## PF3D7_1443700 – Dephospho-CoA kinase, putative in Plasmodium falciparum

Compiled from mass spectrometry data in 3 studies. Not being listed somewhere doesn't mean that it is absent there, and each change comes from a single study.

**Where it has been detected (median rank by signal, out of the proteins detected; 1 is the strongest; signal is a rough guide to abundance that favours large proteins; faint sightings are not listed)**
- gametocytes	rank 1800 of 4300 (1 study)
- cultured cells	rank 2500 of 3800 (2 studies, 2200 to 2800)
- asexual blood stage (Plasmodium falciparum with Homo sapiens)	rank 3900 of 5900 (1 study)